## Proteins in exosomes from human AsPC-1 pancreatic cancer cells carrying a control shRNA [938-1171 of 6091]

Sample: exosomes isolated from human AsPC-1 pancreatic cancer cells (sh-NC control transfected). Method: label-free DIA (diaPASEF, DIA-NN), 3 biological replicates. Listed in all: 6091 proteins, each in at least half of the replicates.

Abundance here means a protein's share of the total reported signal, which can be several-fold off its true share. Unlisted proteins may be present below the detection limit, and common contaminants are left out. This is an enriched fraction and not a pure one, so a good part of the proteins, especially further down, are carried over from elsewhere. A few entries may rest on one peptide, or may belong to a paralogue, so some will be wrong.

* HIPK2	0.017%, annotated in: nucleus and pml body
* TPD52L2	0.017%
* EIF3M	0.017%, annotated in: cytoplasm
* CD70	0.017%, annotated in: cell membrane
* SMARCA5	0.017%, annotated in: nucleus and chromosome
* GSPT1	0.017%
* AKR7A2	0.017%, annotated in: mitochondrion and Golgi
* CNP	0.017%, annotated in: membrane and melanosome
* SNRPF	0.017%, annotated in: cytoplasm and cytosol
* CPNE2	0.017%, annotated in: cytoplasm and nucleus
* TUBB3	0.017%, annotated in: cytoplasm and cytoskeleton
* CAPNS1	0.017%, annotated in: cytoplasm and cell membrane
* STMN1	0.017%, annotated in: cytoplasm and cytoskeleton
* CAMK2D	0.017%, annotated in: cell membrane and sarcolemma
* MED22	0.017%, annotated in: nucleus
* HEXA	0.017%, annotated in: lysosome
* PSMD4	0.017%
* KLHDC4	0.017%
* GAR1	0.017%, annotated in: nucleus and nucleolus
* SH3GLB1	0.017%, annotated in: cytoplasm and Golgi
* RABL6	0.016%, annotated in: cytoplasm and nucleus
* DDX27	0.016%, annotated in: nucleus and nucleolus
* GNAI3	0.016%, annotated in: cytoplasm and cell membrane
* CSRP1	0.016%, annotated in: nucleus
* CNBP	0.016%, annotated in: nucleus and cytoplasm
* ILF3	0.016%, annotated in: nucleus and nucleolus
* MACROH2A2	0.016%
* UTRN	0.016%, annotated in: postsynaptic cell membrane and cytoplasm
* PDIA4	0.016%, annotated in: endoplasmic reticulum and melanosome
* LAMTOR1	0.016%, annotated in: lysosome and late endosome membrane
* SUMO2	0.016%, annotated in: nucleus and pml body
* WHAMMP3	0.016%
* CLDN7	0.016%, annotated in: cell membrane and basolateral cell membrane
* ATP2B4	0.016%, annotated in: cell membrane and cell projection
* CSF1	0.016%, annotated in: cell membrane and secreted
* PRPF31	0.016%, annotated in: nucleus and cajal body
* PSMA1	0.016%, annotated in: cytoplasm and nucleus
* UCHL5	0.016%, annotated in: cytoplasm and nucleus
* PSAT1	0.016%
* FMNL2	0.016%, annotated in: cytoplasm
* EFTUD2	0.016%, annotated in: nucleus
* SRC	0.016%, annotated in: cell membrane and mitochondrion
* RAB6A	0.016%, annotated in: Golgi and cytoplasmic vesicle
* MYDGF	0.016%, annotated in: secreted and endoplasmic reticulum
* COMT	0.016%, annotated in: cytoplasm and cell membrane
* TWF2	0.016%, annotated in: cytoplasm and cytoskeleton
* PTPRE	0.016%, annotated in: cell membrane and cytoplasm
* NAA50	0.016%, annotated in: cytoplasm and nucleus
* GMPS	0.016%, annotated in: cytoplasm and cytosol
* ITGAV	0.016%, annotated in: cell membrane and cell junction
* RPS6KA1	0.016%, annotated in: nucleus and cytoplasm
* SNAP23	0.016%, annotated in: cell membrane and synapse
* RAB21	0.016%, annotated in: endoplasmic reticulum and Golgi
* HSF2BP	0.016%, annotated in: cytoplasm and chromosome
* DECR1	0.016%, annotated in: mitochondrion
* TNPO1	0.016%, annotated in: cytoplasm and nucleus
* RGN	0.016%, annotated in: cytoplasm
* NAPA	0.016%, annotated in: cell membrane
* DGCR8	0.016%, annotated in: nucleus and nucleolus
* EIF3J	0.016%, annotated in: cytoplasm
* SLC6A11	0.016%, annotated in: cell membrane
* WWP2	0.016%, annotated in: nucleus
* DKC1	0.016%, annotated in: nucleus and nucleolus
* AK2	0.016%, annotated in: mitochondrion
* SCAMP3	0.016%, annotated in: membrane
* CAPZA2	0.016%
* CORO7	0.016%, annotated in: Golgi and cytoplasmic vesicle
* SHMT1	0.016%, annotated in: cytoplasm
* IGF2R	0.016%, annotated in: Golgi and endosome membrane
* ERP44	0.016%, annotated in: endoplasmic reticulum
* NAA10	0.015%, annotated in: cytoplasm and nucleus
* SEPTIN11	0.015%, annotated in: cytoplasm and cytoskeleton
* CD40	0.015%, annotated in: cell membrane and secreted
* DHX29	0.015%, annotated in: cytoplasm
* APBB1IP	0.015%, annotated in: cell membrane and cell projection
* SUPT5H	0.015%, annotated in: nucleus
* PTBP3	0.015%
* KARS1	0.015%, annotated in: cytoplasm and cytosol
* CTR9	0.015%, annotated in: nucleus
* PEF1	0.015%, annotated in: cytoplasm and endoplasmic reticulum
* ALPL	0.015%, annotated in: cell membrane and extracellular vesicle membrane
* ARR3	0.015%, annotated in: photoreceptor inner segment and cell projection
* ISG15	0.015%, annotated in: cytoplasm and secreted
* CAND1	0.015%, annotated in: cytoplasm and nucleus
* HADHB	0.015%, annotated in: mitochondrion and endoplasmic reticulum
* USP15	0.015%, annotated in: cytoplasm and nucleus
* AMY1B	0.015%, annotated in: secreted
* PPP6C	0.015%, annotated in: mitochondrion and cytoplasm
* NQO1	0.015%, annotated in: cytoplasm and cytosol
* PRKAA1	0.015%, annotated in: cytoplasm and nucleus
* REV3L	0.015%, annotated in: nucleus
* PSMA2	0.015%, annotated in: cytoplasm and nucleus
* NIBAN2	0.015%, annotated in: cytoplasm and cytosol
* STK3	0.015%, annotated in: cytoplasm and nucleus
* PSME1	0.015%
* SRP54	0.015%, annotated in: nucleus and cytoplasm
* CDC5L	0.015%, annotated in: nucleus and cytoplasm
* PPIL1	0.015%, annotated in: nucleus
* DRG2	0.015%, annotated in: nucleus and cytoplasm
* UMPS	0.015%
* VPS36	0.015%, annotated in: cytoplasm and endosome
* LSM12	0.015%, annotated in: cytoplasm
* SNTB1	0.015%, annotated in: cell membrane and sarcolemma
* SCAMP2	0.015%, annotated in: Golgi and recycling endosome membrane
* CHMP4A	0.015%, annotated in: cytoplasmic vesicle membrane and late endosome membrane
* PSMD1	0.015%
* SYK	0.015%, annotated in: cell membrane and cytoplasm
* IPO5	0.015%, annotated in: cytoplasm and nucleus
* TBCA	0.015%, annotated in: cytoplasm and cytoskeleton
* UPF1	0.015%, annotated in: cytoplasm and p-body
* ENG	0.015%, annotated in: cell membrane
* MCTS1	0.015%, annotated in: cytoplasm
* EBI3	0.015%, annotated in: secreted
* COL4A3	0.015%, annotated in: secreted and extracellular space
* STX12	0.015%, annotated in: endosome membrane and Golgi
* EWSR1	0.015%, annotated in: nucleus and cytoplasm
* RAB8B	0.015%, annotated in: cell membrane and cytoplasmic vesicle
* NCAM1	0.015%, annotated in: cell membrane and secreted
* PRDX3	0.015%, annotated in: mitochondrion and cytoplasm
* KCNAB2	0.015%, annotated in: cytoplasm and membrane
* FCAR	0.015%, annotated in: cell membrane and secreted
* SQSTM1	0.015%, annotated in: cytoplasmic vesicle and autophagosome
* TGFBI	0.015%, annotated in: secreted and extracellular space
* UBA2	0.015%, annotated in: cytoplasm and nucleus
* HADH	0.015%, annotated in: mitochondrion
* LPXN	0.015%, annotated in: cytoplasm and cell junction
* GTF2F2	0.015%, annotated in: nucleus
* ACBD3	0.015%, annotated in: Golgi and mitochondrion
* TGFB1	0.015%, annotated in: secreted and extracellular space
* DNM1L	0.015%, annotated in: cytoplasm and cytosol
* AP2M1	0.015%, annotated in: cell membrane and membrane
* FRG1	0.015%, annotated in: nucleus and cajal body
* FHOD1	0.014%, annotated in: cytoplasm and cytoskeleton
* GMFG	0.014%
* CHERP	0.014%, annotated in: cytoplasm and perinuclear region
* CSE1L	0.014%, annotated in: cytoplasm and nucleus
* LCN2	0.014%, annotated in: secreted and cytoplasmic granule lumen
* DNAJC7	0.014%, annotated in: cytoplasm and nucleus
* RBM17	0.014%, annotated in: nucleus
* ERH	0.014%, annotated in: nucleus
* UBE2N	0.014%, annotated in: nucleus and cytoplasm
* SRSF6	0.014%, annotated in: nucleus
* PGLS	0.014%, annotated in: cytoplasm
* DLST	0.014%, annotated in: mitochondrion and nucleus
* MAP2K2	0.014%, annotated in: cytoplasm and membrane
* CNDP2	0.014%, annotated in: cytoplasm
* SHFL	0.014%, annotated in: cytoplasm and nucleus
* MAPRE1	0.014%, annotated in: cytoplasm and cytoskeleton
* PRG4	0.014%, annotated in: secreted
* PCYT2	0.014%
* CMPK1	0.014%, annotated in: nucleus and cytoplasm
* UTP11	0.014%, annotated in: nucleus and nucleolus
* RPN1	0.014%, annotated in: endoplasmic reticulum and melanosome
* RAB1A	0.014%, annotated in: Golgi and endoplasmic reticulum
* UGP2	0.014%, annotated in: cytoplasm
* ARPC1A	0.014%, annotated in: cytoplasm and cytoskeleton
* ATP6V1G1	0.014%, annotated in: apical cell membrane
* PGLYRP2	0.014%, annotated in: secreted and membrane
* DOCK10	0.014%, annotated in: nucleus and cytoplasm
* TMED9	0.014%, annotated in: endoplasmic reticulum and Golgi
* PRKAR2A	0.014%, annotated in: cytoplasm and cell membrane
* SRP72	0.014%, annotated in: cytoplasm and endoplasmic reticulum
* PPP3R1	0.014%, annotated in: cytoplasm and cytosol
* ARHGEF6	0.014%, annotated in: cell projection and lamellipodium
* WDFY2	0.014%, annotated in: endosome and early endosome
* PRPF4	0.014%, annotated in: nucleus
* TM9SF3	0.014%, annotated in: membrane
* CNTRL	0.014%, annotated in: cytoplasm and cytoskeleton
* AATK	0.014%, annotated in: membrane and cytoplasm
* IDH2	0.014%, annotated in: mitochondrion
* PRPF3	0.014%, annotated in: nucleus
* SMARCC1	0.014%, annotated in: nucleus and cytoplasm
* PPM1G	0.014%, annotated in: cytoplasm and membrane
* PPA1	0.014%, annotated in: cytoplasm
* COLGALT1	0.014%, annotated in: endoplasmic reticulum
* HUWE1	0.014%, annotated in: cytoplasm and nucleus
* RAB5B	0.014%, annotated in: cell membrane and early endosome membrane
* VBP1	0.014%, annotated in: cytoplasm and nucleus
* RRP9	0.014%, annotated in: nucleus and nucleolus
* ATP6V0A1	0.014%, annotated in: cytoplasmic vesicle and clathrin-coated vesicle membrane
* PTPN22	0.014%, annotated in: cytoplasm
* GART	0.014%
* CYRIB	0.014%, annotated in: membrane and mitochondrion
* HSD17B4	0.014%, annotated in: peroxisome
* PLAA	0.014%, annotated in: nucleus and cytoplasm
* TUFM	0.014%, annotated in: mitochondrion
* CAPN5	0.013%
* SNX18	0.013%, annotated in: endomembrane system and endosome membrane
* PUF60	0.013%, annotated in: nucleus
* PLA2G4A	0.013%, annotated in: cytoplasm and Golgi
* TXNDC12	0.013%, annotated in: endoplasmic reticulum
* SBDS	0.013%, annotated in: cytoplasm and nucleus
* CTSC	0.013%, annotated in: lysosome
* CACYBP	0.013%, annotated in: nucleus and cytoplasm
* PABPN1	0.013%, annotated in: nucleus and cytoplasm
* ARCN1	0.013%, annotated in: cytoplasm and Golgi
* SACM1L	0.013%, annotated in: endoplasmic reticulum and Golgi
* ACTA1	0.013%, annotated in: cytoplasm and cytoskeleton
* CAD	0.013%, annotated in: cytoplasm and nucleus
* AIMP2	0.013%, annotated in: cytoplasm and cytosol
* KHSRP	0.013%, annotated in: nucleus and cytoplasm
* PRPSAP2	0.013%
* MAK16	0.013%, annotated in: nucleus and nucleolus
* DOCK8	0.013%, annotated in: cytoplasm and cell membrane
* PPID	0.013%, annotated in: cytoplasm and nucleus
* SRRM2	0.013%, annotated in: nucleus
* SQOR	0.013%, annotated in: mitochondrion
* NUTF2	0.013%, annotated in: cytoplasm and cytosol
* MTSS1	0.013%, annotated in: cytoplasm and cytoskeleton
* HPRT1	0.013%, annotated in: cytoplasm
* AKR1B10	0.013%, annotated in: lysosome and secreted
* LRRC3	0.013%, annotated in: membrane
* SNX3	0.013%, annotated in: early endosome and cytoplasmic vesicle
* LYZ	0.013%, annotated in: secreted
* HDAC2	0.013%, annotated in: nucleus and cytoplasm
* PSMB7	0.013%, annotated in: cytoplasm and nucleus
* RAB6B	0.013%, annotated in: Golgi and endoplasmic reticulum
* NUDCD2	0.013%, annotated in: chromosome and centromere
* ARRB2	0.013%, annotated in: cytoplasm and nucleus
* DDB1	0.013%, annotated in: cytoplasm and nucleus
* PRMT5	0.013%, annotated in: cytoplasm and nucleus
* CELF2	0.013%, annotated in: nucleus and cytoplasm
* AP2A2	0.013%, annotated in: cell membrane and membrane
* SCARB1	0.013%
* EIF3G	0.013%, annotated in: cytoplasm and nucleus
* ADSL	0.013%
* SMC2	0.013%, annotated in: nucleus and cytoplasm
* ERLIN2	0.013%, annotated in: endoplasmic reticulum
* CHD4	0.013%, annotated in: nucleus and cytoplasm
* EXOSC4	0.013%, annotated in: cytoplasm and nucleus
* MFGE8	0.013%, annotated in: membrane and secreted
* TARDBP	0.013%, annotated in: nucleus and cytoplasm
* XPO1	0.013%, annotated in: cytoplasm and nucleus
* DBNL	0.013%, annotated in: cytoplasm and cytoskeleton